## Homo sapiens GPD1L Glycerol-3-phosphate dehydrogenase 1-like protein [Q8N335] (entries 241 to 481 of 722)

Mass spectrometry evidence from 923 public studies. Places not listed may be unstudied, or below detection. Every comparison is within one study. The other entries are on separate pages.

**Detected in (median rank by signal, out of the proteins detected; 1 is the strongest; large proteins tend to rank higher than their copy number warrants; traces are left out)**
- intestinal organoid monolayers (Homo sapiens with microbial community) | no. 2000 of 6300 (1 study)
- SKM-1 cells | no. 2000 of 6000 (1 study)
- epithelium overlying fibroblastic foci | no. 1300 of 2500 (1 study)
- cardiac microtissues | no. 1400 of 2800 (1 study)
- NCI-H929 cells | no. 2400 of 8500 (1 study)
- low-density neutrophils | no. 1500 of 3200 (1 study)
- low-grade serous ovarian carcinoma cell lines | no. 1900 of 5500 (1 study)
- coronary artery smooth muscle cells | no. 1600 of 4000 (1 study)
- SET-2 cells | no. 2000 of 5900 (1 study)
- pleura | no. 1900 of 5500 (1 study)
- memory T cells | no. 1900 of 5500 (1 study)
- BLM cells | no. 2300 of 7700 (1 study)
- Flp-In T-REx 293 cells | no. 2400 of 8300 (1 study)
- Ishikawa cells | no. 1900 of 5400 (2 studies, 1300 to 2600)
- HPAC cells | no. 2100 of 6100 (1 study)
- adrenal medulla | no. 1300 of 2400 (1 study)
- T24 cells | no. 2300 of 7700 (2 studies, 1600 to 3100)
- colorectal tumor | no. 1700 of 4000 (5 studies, 1100 to 1900)
- PLB-985 cells | no. 2100 of 5900 (1 study)
- iPSC-derived macrophages | no. 1900 of 5300 (3 studies, 1900 to 2500)
- synovial fibroblasts | no. 2100 of 6000 (1 study)
- glioblastoma cells | no. 2100 of 6400 (5 studies, 1600 to 3100)
- naive T cells | no. 2000 of 5400 (1 study)
- colon organoids | no. 2000 of 5400 (2 studies, 1800 to 2100)
- HAP1 cells | no. 2300 of 7100 (10 studies, middle half 1900 to 2700)
- myospheres | no. 1300 of 2500 (1 study)
- SK-BR-3 cells | no. 2000 of 5600 (3 studies, 300 to 2200)
- iris | no. 1400 of 2800 (1 study)
- WM239A cells | no. 2300 of 7200 (1 study)
- mammary epithelial and breast cancer cell lines | no. 1800 of 4300 (1 study)
- KURAMOCHI cells | no. 2000 of 5100 (1 study)
- LM2 cells | no. 2400 of 7400 (1 study)
- U251 cells | no. 2200 of 6600 (2 studies, 2100 to 2400)
- LNCaP cells | no. 2200 of 6300 (5 studies, 1600 to 3000)
- enteroids | no. 2200 of 6300 (1 study)
- cervical squamous cell carcinoma cells | no. 2200 of 6300 (1 study)
- HEL92.1.7 cells | no. 2100 of 5800 (1 study)
- 1321N1 cells | no. 2900 of 11000 (1 study)
- SIG-M5 cells | no. 2100 of 5800 (1 study)
- MIA PaCa-2 cells | no. 2200 of 6100 (8 studies, middle half 2000 to 2700)
- testis | no. 1700 of 3900 (2 studies, 1300 to 2100)
- platelets | no. 1700 of 3500 (4 studies, 1200 to 2000)
- OPM-2 cells | no. 2500 of 8100 (1 study)
- SH-SY5Y cells | no. 2400 of 7500 (11 studies, middle half 2200 to 3200)
- peripheral blood mononuclear cells | no. 2200 of 6300 (3 studies, 2200 to 2800)
- glioma stem cells | no. 2400 of 7000 (3 studies, 2000 to 3300)
- OCI-AML5 cells | no. 2200 of 5900 (1 study)
- cancer-associated fibroblasts | no. 2300 of 6700 (2 studies, 1400 to 3300)
- prostate cancer cells | no. 2200 of 5800 (2 studies, 1200 to 3100)
- SK-MEL-147 cells | no. 2500 of 8000 (1 study)
- NCI-H292 cells | no. 1300 of 2000 (1 study)
- EA.hy926 cells | no. 2500 of 7900 (2 studies, 2500 to 2600)
- EOL-1 cells | no. 2200 of 5900 (1 study)
- CD4+ T cells | no. 2500 of 7700 (3 studies, 1900 to 4600)
- H1792 cells | no. 1500 of 2900 (1 study)
- HEK293T cells | no. 2100 of 5600 (38 studies, middle half 1700 to 2700)
- Mono-Mac-6 cells | no. 2200 of 6000 (1 study)
- diffuse intrinsic pontine glioma cells | no. 1500 of 2600 (1 study)
- prostate tumor orthograft (Homo sapiens with Mus musculus) | no. 1600 of 3000 (1 study)
- A673 cells | no. 2300 of 6300 (1 study)
- retinal pigment epithelium | no. 2400 of 7100 (1 study)
- intestinal epithelial cell monolayers | no. 2200 of 5500 (1 study)
- HCT116 cells | no. 2300 of 6000 (24 studies, middle half 2100 to 2900)
- skin | no. 2000 of 4700 (5 studies, 1200 to 2400)
- MM.1S cells | no. 2400 of 6800 (5 studies, 1600 to 4400)
- KMS-34 cells | no. 2000 of 4700 (1 study)
- HPAF-II cells | no. 2100 of 4900 (1 study)
- pericytes (Homo sapiens with Human immunodeficiency virus 1 with Severe acute respiratory syndrome coronavirus 2) | no. 2400 of 6500 (1 study)
- H4 neuroglioma cells | no. 1800 of 3500 (1 study)
- HEK293 Flp-In cells | no. 2800 of 8400 (1 study)
- cerebral organoids | no. 2500 of 6800 (4 studies, 1000 to 3100)
- MV4-11 cells | no. 2500 of 7000 (4 studies, 2400 to 3700)
- granulosa cells | no. 2200 of 5200 (2 studies, 2100 to 2200)
- SU-DIPGXIII cells | no. 1500 of 2600 (1 study)
- osteosarcoma cells | no. 2600 of 7100 (1 study)
- HEK293 cells | no. 2500 of 6900 (35 studies, middle half 2000 to 2900)
- ovarian carcinoma | no. 2000 of 4400 (1 study)
- LX-2 cells | no. 2600 of 7300 (2 studies, 2200 to 3000)
- lung microvascular endothelial cells | no. 2100 of 4600 (1 study)
- OE19 cells | no. 1800 of 3200 (1 study)
- tonsil | no. 1800 of 3600 (2 studies, 1400 to 2200)
- aortic valve | no. 1900 of 3800 (1 study)
- OCI-AML3 cells | no. 2100 of 4500 (2 studies, 1700 to 2400)
- pericytes | no. 2500 of 6500 (1 study)
- pericytes (Homo sapiens with Severe acute respiratory syndrome coronavirus 2) | no. 2500 of 6500 (1 study)
- SNU-387 cells | no. 2500 of 6300 (2 studies, 1900 to 3100)
- RPMI-8226 cells | no. 2400 of 6200 (2 studies, 2300 to 2600)
- pancreatic cancer cells | no. 2600 of 7000 (2 studies, 1900 to 3300)
- tumor | no. 2500 of 6200 (1 study)
- CD34+ hematopoietic stem/progenitor cells | no. 2600 of 7000 (1 study)
- TEX cells | no. 2600 of 6800 (1 study)
- H460 cells | no. 2600 of 6500 (1 study)
- LPS141 cells | no. 2600 of 6600 (1 study)
- LS1034 cells | no. 2800 of 7900 (1 study)
- AML cells | no. 2400 of 5800 (4 studies, 2000 to 3800)
- urine | no. 1600 of 2500 (2 studies, 1500 to 1700)
- OCI-AML2 cells | no. 2300 of 5200 (2 studies, 1800 to 2700)
- A549 cells (Homo sapiens with Influenza A virus) | no. 2700 of 7100 (4 studies, 2500 to 3700)
- cultured cancer cells | no. 2900 of 8300 (1 study)
- skeletal muscle myotubes | no. 1900 of 3400 (2 studies, 1500 to 2200)
- HUVEC | no. 2800 of 7500 (4 studies, 2500 to 3300)
- MEL202 R625G-DEG cells | no. 2900 of 7900 (1 study)
- pancreatic tumor epithelium | no. 1800 of 3200 (1 study)
- prostate cancer organoids | no. 2700 of 7100 (1 study)
- LP-1 cells | no. 2900 of 8100 (1 study)
- pancreatic stellate cells | no. 2100 of 4200 (1 study)
- gastric cancer cell lines | no. 2800 of 7500 (1 study)
- cultured adipocytes | no. 2500 of 6000 (1 study)
- A431 cells | no. 2900 of 7900 (3 studies, 1200 to 4200)
- HFFF-TERT fibroblasts (Homo sapiens with Human betaherpesvirus 5) | no. 2800 of 7000 (2 studies, 2200 to 3300)
- U937 cells | no. 2500 of 5800 (5 studies, 1800 to 2700)
- MDA-MB-231 cells | no. 2500 of 5900 (19 studies, middle half 2000 to 3100)
- osteoblasts | no. 2800 of 7100 (1 study)
- mammary xenograft tumor (Homo sapiens with Mus musculus) | no. 3000 of 8300 (1 study)
- OECM-1 cells | no. 2700 of 6700 (1 study)
- monocyte-derived macrophages | no. 2500 of 5700 (6 studies, 1500 to 4500)
- MCF7-TR cells | no. 1900 of 3100 (1 study)
- iPSC-derived neural cells | no. 3000 of 8300 (1 study)
- placental villi (Homo sapiens with Zika virus) | no. 1900 of 3200 (1 study)
- glioblastoma stem cells | no. 2000 of 3400 (1 study)
- Jurkat cells | no. 2800 of 6800 (11 studies, middle half 2100 to 3000)
- CD8+ CAR-T cells | no. 2700 of 6400 (1 study)
- blood neutrophils | no. 2100 of 4000 (5 studies, 700 to 2600)
- NIH:OVCAR-3 cells | no. 2400 of 4900 (1 study)
- induced neurons | no. 2800 of 7000 (4 studies, 470 to 4300)
- lymphoma cell lines | no. 3200 of 9100 (1 study)
- monocytes | no. 1800 of 2800 (1 study)
- placental villi | no. 1900 of 3200 (1 study)
- NCI-H2030 cells | no. 2700 of 6200 (1 study)
- QBI-293 cells | no. 2800 of 7000 (1 study)
- jejunal enteroids | no. 2800 of 6700 (1 study)
- JeKo-1 cells | no. 2500 of 5500 (1 study)
- THP-1 cells | no. 2500 of 5500 (14 studies, middle half 2400 to 2800)
- urothelial tumoroids | no. 2100 of 3800 (1 study)
- MOLM-13 cells | no. 3000 of 7600 (2 studies, 2100 to 3800)
- bone marrow mesenchymal stem cells | no. 2900 of 7100 (1 study)
- gingival crevicular fluid (Homo sapiens with microbial community) | no. 1700 of 2500 (1 study)
- patient-derived glioblastoma cells | no. 2200 of 4100 (1 study)
- A375 cells | no. 2700 of 6100 (11 studies, middle half 2300 to 3500)
- astrocytes | no. 2400 of 4800 (2 studies, 1500 to 3200)
- A549 cells | no. 2900 of 7100 (20 studies, middle half 2500 to 3400)
- DLD-1 cells | no. 3300 of 8900 (3 studies, 2200 to 4200)
- mesangial cells | no. 2900 of 6800 (1 study)
- bladder cancer cell lines | no. 2400 of 4900 (1 study)
- 293T cells | no. 3000 of 7600 (1 study)
- HEK293T cells (Homo sapiens with Severe acute respiratory syndrome coronavirus 2) | no. 2500 of 5200 (1 study)
- craniopharyngioma | no. 2500 of 5300 (1 study)
- endothelial colony forming cells | no. 3200 of 8300 (1 study)
- endometrium | no. 2200 of 4000 (1 study)
- mature monocyte-derived dendritic cells (Homo sapiens with human herpesvirus 1) | no. 2100 of 3800 (1 study)
- 293T cells (Homo sapiens with Severe acute respiratory syndrome coronavirus 2) | no. 3100 of 7600 (1 study)
- HCCLM3 cells | no. 2700 of 5800 (1 study)
- microglia | no. 3000 of 7200 (1 study)
- Hs 766T cells | no. 1800 of 2700 (1 study)
- SK-MEL-2 cells | no. 2900 of 6600 (1 study)
- gingival fibroblasts (Homo sapiens with Human alphaherpesvirus 1) | no. 2600 of 5200 (1 study)
- macrophages | no. 2200 of 3900 (1 study)
- cardiac endothelial cells | no. 3300 of 8400 (1 study)
- differentiated neurons | no. 2000 of 3200 (1 study)
- monocytes (Homo sapiens with Zika virus) | no. 1900 of 2800 (1 study)
- monocyte-derived mature dendritic cells (Homo sapiens with Human alphaherpesvirus 1) | no. 2200 of 3900 (1 study)
- internal thoracic artery endothelial cells | no. 2000 of 3000 (1 study)
- T cells | no. 2300 of 4000 (3 studies, 1600 to 2700)
- HT-29 cells | no. 3300 of 8300 (4 studies, 2700 to 4400)
- NCI-H1975 cells | no. 3200 of 7900 (1 study)
- placenta barrier model | no. 3000 of 7000 (1 study)
- Huh7 cells | no. 3100 of 7500 (8 studies, middle half 2600 to 3300)
- induced regulatory T cells | no. 2200 of 3500 (1 study)
- A549-ACE2 cells (Homo sapiens with Severe acute respiratory syndrome coronavirus 2) | no. 2800 of 5700 (2 studies, 2400 to 3200)
- activated CD4+ T cells | no. 2200 of 3400 (1 study)
- stem cell-derived islets | no. 2500 of 4700 (1 study)
- H1299 cells | no. 3200 of 7500 (2 studies, 2600 to 3800)
- Huh7 xenograft tumor (Homo sapiens with Mus musculus) | no. 2500 of 4400 (1 study)
- aortic endothelial cells | no. 2900 of 6100 (2 studies, 2400 to 3400)
- cancer cell lines | no. 3100 of 6900 (2 studies, 3000 to 3200)
- valve interstitial cells | no. 3200 of 7600 (1 study)
- MKL-1 cells (Homo sapiens with Merkel cell polyomavirus) | no. 2300 of 3900 (1 study)
- HUVEC-CS cells | no. 2900 of 5900 (1 study)
- SiHa cells (Homo sapiens with Human papillomavirus type 16) | no. 2300 of 3900 (1 study)
- THP-1 macrophages | no. 2800 of 5600 (3 studies, 2100 to 3200)
- ARPE-19 cells | no. 3400 of 8300 (1 study)
- neural progenitor cells | no. 3100 of 6700 (2 studies, 2300 to 3800)
- lung endothelial cells | no. 3500 of 8500 (1 study)
- Capan-2 cells | no. 2600 of 4900 (1 study)
- kidney endothelial cells | no. 3500 of 8500 (1 study)
- kidney tubular epithelial cells | no. 3600 of 9200 (1 study)
- frontal lobe | no. 2100 of 3000 (1 study)
- HEL cells | no. 2800 of 5500 (1 study)
- IGROV1 cells | no. 2700 of 5200 (1 study)
- liver endothelial cells | no. 3500 of 8400 (1 study)
- HaCaT cells | no. 3200 of 7100 (4 studies, 2500 to 3900)
- skin organoid epidermis | no. 3200 of 7100 (1 study)
- pancreatic duct-like organoids | no. 2700 of 5200 (2 studies, 2600 to 2900)
- liver spheroids | no. 3000 of 5900 (1 study)
- bone marrow mesenchymal stromal cells | no. 2900 of 5800 (1 study)
- SK-N-BE(2) cells | no. 3200 of 6800 (2 studies, 2200 to 4200)
- brain endothelial cells | no. 3600 of 8500 (1 study)
- HEK293A cells | no. 2600 of 4400 (1 study)
- glioblastoma tumor | no. 2200 of 3100 (1 study)
- 22Rv1 cells | no. 2800 of 5200 (5 studies, 1200 to 4100)
- giant cell tumor of bone cells | no. 3300 of 7000 (1 study)
- Huh7 cells (Homo sapiens with Severe acute respiratory syndrome coronavirus 2) | no. 3400 of 7600 (1 study)
- THP-1 cells (Homo sapiens with Semliki Forest virus) | no. 2700 of 4900 (1 study)
- tumor pericytes | no. 2900 of 5600 (1 study)
- BT-20 cells | no. 3000 of 6000 (2 studies, 2600 to 3500)
- Hep3B2.1-7 cells | no. 3200 of 6600 (1 study)
- neutrophils | no. 2200 of 3200 (3 studies, 1700 to 2600)
- MelJuSo cells | no. 3200 of 6700 (1 study)
- OMM2.5 cells | no. 2300 of 3400 (1 study)
- KBM-7 cells | no. 3400 of 7500 (1 study)
- organotypic epidermis | no. 3200 of 6700 (1 study)
- fibroblasts (Homo sapiens with human cytomegalovirus) | no. 3200 of 6600 (1 study)
- HMy2.C1R cells | no. 3500 of 7700 (1 study)
- Caco-2 cells | no. 3300 of 6800 (3 studies, 800 to 3800)
- TT cells | no. 3600 of 8100 (1 study)
- T-REx-293 cells | no. 3300 of 7100 (2 studies, 3200 to 3400)
- dermal microvascular endothelial cells | no. 3200 of 6700 (2 studies, 2500 to 4000)
- Calu-3 cells (Homo sapiens with Severe acute respiratory syndrome coronavirus 2) | no. 3400 of 7400 (3 studies, 2800 to 3500)
- Calu-3 cells | no. 3400 of 7400 (2 studies, 3300 to 3500)
- SeAx cells | no. 2300 of 3500 (1 study)
- Huh7 cells (Homo sapiens with SARS coronavirus) | no. 3200 of 6500 (1 study)
- HepG2 cells | no. 3300 of 6700 (15 studies, middle half 2700 to 3900)
- SW620 cells | no. 3400 of 7300 (2 studies, 3100 to 3700)
- MDA-MB-415 cells | no. 2500 of 4000 (1 study)
- dermal fibroblasts | no. 3100 of 6100 (4 studies, 1900 to 4300)
- brain microvascular endothelial cells | no. 2900 of 5100 (4 studies, 2100 to 3400)
- IMR-90 cells | no. 3500 of 7500 (1 study)
- iPSC-derived cardioids | no. 2700 of 4600 (1 study)
- hippocampal graft (Homo sapiens with Mus musculus) | no. 3500 of 7600 (1 study)
- OVCAR-3 cells | no. 3800 of 8700 (2 studies, 2900 to 4600)
- medulloblastoma tumor | no. 3700 of 8300 (1 study)
- A549 cells (Homo sapiens with Influenza B virus) | no. 3000 of 5300 (1 study)
- blood outgrowth endothelial cells | no. 3700 of 8300 (1 study)
- proximal tubular epithelial cells | no. 3300 of 6400 (1 study)
- DU145 cells | no. 3200 of 6200 (2 studies, 3000 to 3500)
- peripheral blood AML blasts | no. 3100 of 5500 (1 study)
- BeWo b30 cells | no. 2600 of 4000 (1 study)
- BT-549 cells | no. 3500 of 7200 (2 studies, 2900 to 4200)
- peripheral blood leukemia cells | no. 3100 of 5600 (3 studies, 3000 to 3300)
- HaCaT cells (Homo sapiens with Human alphaherpesvirus 1) | no. 3200 of 5800 (1 study)
- SW1990 cells | no. 3500 of 7000 (1 study)